Rattus norvegicus Septin12 (Septin-12) [Q4V8G5]

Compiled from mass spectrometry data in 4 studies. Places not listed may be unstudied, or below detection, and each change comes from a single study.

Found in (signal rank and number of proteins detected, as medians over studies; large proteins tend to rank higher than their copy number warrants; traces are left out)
• lung	rank 1400 of 2700 (1 study)
• brain	rank 1800 of 2800 (1 study)
• testis	rank 2300 of 4200 (2 studies, 1800 to 2900)
• spermatocytes	rank 2500 of 4300 (1 study)
• spermatids	rank 2600 of 4200 (1 study)

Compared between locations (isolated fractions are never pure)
• liver vs brain, in Rattus norvegicus: quantified only in liver (n=8, technical repeats)
• testis vs kidney, in Rattus norvegicus: quantified only in testis (n=4)